## MARCKSL1 – MARCKS-related protein, Equus caballus

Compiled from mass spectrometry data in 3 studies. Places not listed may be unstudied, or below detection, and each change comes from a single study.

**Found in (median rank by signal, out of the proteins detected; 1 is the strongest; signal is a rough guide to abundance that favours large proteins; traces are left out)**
* endometrium — no. 550 of 2000 (1 study)
* myofibroblasts — no. 720 of 3200 (1 study)
* right atrium — no. 3200 of 4800 (1 study)